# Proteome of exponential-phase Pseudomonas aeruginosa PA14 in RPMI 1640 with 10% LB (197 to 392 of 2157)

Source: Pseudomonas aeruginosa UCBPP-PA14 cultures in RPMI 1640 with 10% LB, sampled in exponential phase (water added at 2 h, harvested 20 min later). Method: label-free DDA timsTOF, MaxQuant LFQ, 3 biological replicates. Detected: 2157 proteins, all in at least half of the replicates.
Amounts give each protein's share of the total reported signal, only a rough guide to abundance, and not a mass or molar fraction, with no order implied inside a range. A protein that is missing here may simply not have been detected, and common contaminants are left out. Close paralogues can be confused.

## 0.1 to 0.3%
• acpP (Acyl carrier protein)
• adk (Adenylate kinase)
• algC (Phosphomannomutase/phosphoglucomutase)
• arcB (Ornithine carbamoyltransferase)
• atpA (ATP synthase subunit alpha)
• bcp (Thioredoxin peroxidase)
• bfrB (Bacterioferritin)
• cysK (Cysteine synthase)
• cysM (Cysteine synthase)
• dapA (4-hydroxy-tetrahydrodipicolinate synthase)
• dapB (4-hydroxy-tetrahydrodipicolinate reductase)
• dnaB (Replicative DNA helicase)
• eco (Ecotin)
• edaA (2-dehydro-3-deoxy-phosphogluconate aldolase)
• elbB (Glyoxalase)
• fadA (3-ketoacyl-CoA thiolase)
• fadB (Fatty acid oxidation complex subunit alpha)
• gapA (Glyceraldehyde-3-phosphate dehydrogenase)
• gcvT2 (Glycine cleavage system T protein)
• ggt (Gamma-glutamyltranspeptidase)
• gltB (Putative binding protein component of ABC sugar transporter)
• gmd (GDP-mannose 4,6-dehydratase)
• grpE (Protein GrpE)
• hemF (Oxygen-dependent coproporphyrinogen-III oxidase)
• hisZ (ATP phosphoribosyltransferase regulatory subunit)
• icd (Isocitrate dehydrogenase [NADP])
• infB (Translation initiation factor IF-2)
• katA (Catalase)
• kynU (Kynureninase)
• leuB (3-isopropylmalate dehydrogenase)
• nusA (Transcription termination/antitermination protein NusA)
• nusB (Transcription antitermination protein NusB)
• oprF (Major porin and structural outer membrane porin OprF)
• PA14_05860 (Putative long-chain acyl-CoA thioester hydrolase family protein)
• PA14_12900 (Histone-like protein HU form N)
• PA14_13090 (Probable 3-ketoacyl-CoA thiolase)
• PA14_17600 (Putative secreted protein)
• PA14_53200 (DUF2059 domain-containing protein)
• PA14_54640 (Probable enoyl-CoA hydratase/isomerase)
• PA14_56660 (Probable xenobiotic reductase B)
• PA14_57540 (Putative cytochrome c1)
• PA14_58330 (DUF541 domain-containing protein)
• PA14_59840 (Uncharacterized protein)
• PA14_62390 (Putative metal-binding protein)
• PA14_67050 (Putative amino acid ABC transporter, periplasmic amino acid-binding protein)
• PA14_68070 (Putative ABC transporter, periplasmic amino acid-binding protein)
• PA14_68260 (Probable c4-dicarboxylate-binding protein)
• ppiA (Peptidyl-prolyl cis-trans isomerase)
• ppiC2 (Peptidylprolyl isomerase)
• ppnP (Pyrimidine/purine nucleoside phosphorylase)
• prs (Ribose-phosphate pyrophosphokinase)
• pstS (Phosphate-binding protein PstS)
• pykA (Pyruvate kinase)
• rpe (Ribulose-phosphate 3-epimerase)
• rplN (Large ribosomal subunit protein uL14)
• rpoC (DNA-directed RNA polymerase subunit beta')
• rpsB (Small ribosomal subunit protein uS2)
• rpsD (Small ribosomal subunit protein uS4)
• rpsR (Small ribosomal subunit protein bS18)
• rpsT (Small ribosomal subunit protein bS20)
• serC (Phosphoserine aminotransferase)
• spuE (Polyamine transport protein)
• sthA (Soluble pyridine nucleotide transhydrogenase)
• surA (Chaperone SurA)
• tal (Transaldolase)
• tgt (Queuine tRNA-ribosyltransferase)
• thrC (Threonine synthase)

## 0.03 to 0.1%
• aceA (Pyruvate dehydrogenase E1 component)
• acnB (Aconitate hydratase B)
• adhC (S-(hydroxymethyl)glutathione dehydrogenase)
• aguA (Agmatine deiminase)
• aguB (N-carbamoylputrescine amidohydrolase)
• ahpF (Alkyl hydroperoxide reductase subunit F)
• aldH (Putative aldehyde dehydrogenase)
• algP (Alginate regulatory protein AlgP)
• argG (Argininosuccinate synthase)
• argJ (Arginine biosynthesis bifunctional protein ArgJ)
• argS (Arginine--tRNA ligase)
• aroB (3-dehydroquinate synthase)
• aroC (Chorismate synthase)
• aruF (Arginine/ornithine succinyltransferase AI subunit)
• aruG (Arginine/ornithine succinyltransferase AII subunit)
• aspS (Aspartate--tRNA(Asp/Asn) ligase)
• atpG (ATP synthase gamma chain)
• atpH (ATP synthase subunit delta)
• cafA (Cytoplasmic axial filament protein)
• cas6f (CRISPR-associated endonuclease Cas6/Csy4)
• cpoB (Cell division coordinator CpoB)
• csy3 (CRISPR-associated protein Csy3)
• cycB (Cytochrome c5)
• dapC (Succinyldiaminopimelate transaminase)
• dsbC (Thiol:disulfide interchange protein)
• dsrE (Putative sulfur reductase protein)
• dusC (tRNA-dihydrouridine(16) synthase)
• erpA (Iron-sulfur cluster insertion protein ErpA)
• fabH (Beta-ketoacyl-[acyl-carrier-protein] synthase III)
• fadD1 (Long-chain-fatty-acid--CoA ligase)
• fklB (Peptidyl-prolyl cis-trans isomerase)
• fliY (Putative binding protein component of ABC transporter)
• folE2 (GTP cyclohydrolase 1)
• fumC2 (Fumarate hydratase class II)
• gcvH1 (Glycine cleavage system H protein)
• glmU (Bifunctional protein GlmU)
• glnK (Nitrogen regulatory protein PII)
• gltX (Glutamate--tRNA ligase)
• glyA2 (Serine hydroxymethyltransferase)
• glyQ (Glycine--tRNA ligase alpha subunit)
• gnyD (Citronelloyl-CoA dehydrogenase, GnyD)
• gor (Glutathione reductase)
• gshB (Glutathione synthetase)
• gyrA (DNA gyrase subunit A)
• hfq (RNA-binding protein Hfq)
• hisB (Imidazoleglycerol-phosphate dehydratase)
• hmgA (Homogentisate 1,2-dioxygenase)
• hpd (4-hydroxyphenylpyruvate dioxygenase)
• hslV (ATP-dependent protease subunit HslV)
• htpG (Chaperone protein HtpG)
• hupA (Putative DNA-binding protein HU family)
• icmP (Insulin-cleaving metalloproteinase outer membrane)
• ilvD (Dihydroxy-acid dehydratase)
• iscU (Iron-sulfur cluster assembly scaffold protein IscU)
• ispF (2-C-methyl-D-erythritol 2,4-cyclodiphosphate synthase)
• kdsA (2-dehydro-3-deoxyphosphooctonate aldolase)
• lolA (Outer-membrane lipoprotein carrier protein)
• lptA (Lipopolysaccharide export system protein LptA)
• lpxA (Acyl-[acyl-carrier-protein]--UDP-N-acetylglucosamine O-acyltransferase)
• metF (Methylenetetrahydrofolate reductase)
• metG (Methionine--tRNA ligase)
• moaB2 (Molybdenum cofactor biosynthesis protein B)
• nfuA (Fe/S biogenesis protein NfuA)
• np20 (Transcriptional regulator np20)
• nrdA (Ribonucleoside-diphosphate reductase)
• nuoE (NADH dehydrogenase I subunit E)
• nuoG (NADH-quinone oxidoreductase)
• oprD (Basic amino acid, basic peptide and imipenem outer membrane porin OprD)
• oprL (Peptidoglycan-associated protein)
• PA14_00780 (Putative carbonic anhydrases)
• PA14_01490 (Putative hemolysin)
• PA14_04140 (Putative oxidoreductase, FAD-binding)
• PA14_04300 (DUF1508 domain-containing protein)
• PA14_07870 (Putative binding protein component of ABC transporter)
• PA14_09630 (Putative acyl-CoA dehydrogenase)
• PA14_16630 (Putative outer membrane protein, OmpA)
• PA14_17410 (S-formylglutathione hydrolase)
• PA14_21820 (Peptidyl-prolyl cis-trans isomerase)
• PA14_24980 (MOSC domain-containing protein)
• PA14_26700 (Putative acyl-CoA dehydrogenase)
• PA14_28340 (Putative peroxidase)
• PA14_43840 (Putative dienelactone hydrolase family protein)
• PA14_44080 (START domain-containing protein)
• PA14_44620 (Nucleoid-associated protein PA14_44620)
• PA14_47360 (Putative oligopeptidase)
• PA14_50740 (Glycine zipper 2TM domain-containing protein)
• PA14_51260 (Putative lipoprotein)
• PA14_51830 (Probable dna-binding stress protein)
• PA14_51860 (HIT domain-containing protein)
• PA14_60350 (Peptidyl-prolyl cis-trans isomerase)
• PA14_61430 (Aminopeptidase)
• PA14_61450 (Cupin fold metalloprotein WbuC cupin domain-containing protein)
• PA14_61600 (Renalase)
• PA14_68000 (Probable Fe(2+)-trafficking protein)
• PA14_72660 (Putative amidase)
• PA14_72930 (Tim44-like domain-containing protein)
• panB2 (3-methyl-2-oxobutanoate hydroxymethyltransferase 2)
• pepA (Probable cytosol aminopeptidase)
• pepN (Aminopeptidase N)
• phuT (Putative periplasmic binding protein)
• pilA (Pilin)
• pilG (Type IV pili response regulator PilG)
• pmbA (PmbA protein)
• pqsC (PqsC)
• purB (Adenylosuccinate lyase)
• purL (Phosphoribosylformylglycinamidine synthase)
• pyrC (Dihydroorotase)
• rdgC (Recombination-associated protein RdgC)
• rmlA (Glucose-1-phosphate thymidylyltransferase)
• rmlB (dTDP-glucose 4,6-dehydratase)
• rmlC (dTDP-4-dehydrorhamnose 3,5-epimerase)
• rpiA (Ribose-5-phosphate isomerase A)
• rplD (Large ribosomal subunit protein uL4)
• rplM (Large ribosomal subunit protein uL13)
• rpmA (Large ribosomal subunit protein bL27)
• rpmG (50S ribosomal protein L33)
• rpoB (DNA-directed RNA polymerase subunit beta)
• rpsL (Small ribosomal subunit protein uS12)
• rpsQ (Small ribosomal subunit protein uS17)
• serS (Serine--tRNA ligase)
• slyD (Peptidyl-prolyl cis-trans isomerase)
• speE (Polyamine aminopropyltransferase)
• spuC (Putrescine aminotransferase)
• sucB (Dihydrolipoyllysine-residue succinyltransferase component of 2-oxoglutarate dehydrogenase complex)
• surE (5'-nucleotidase SurE)
• trxB2 (Thioredoxin reductase)
• uvrA (UvrABC system protein A)
• ydhD (Glutaredoxin)
• zwf (Glucose-6-phosphate 1-dehydrogenase)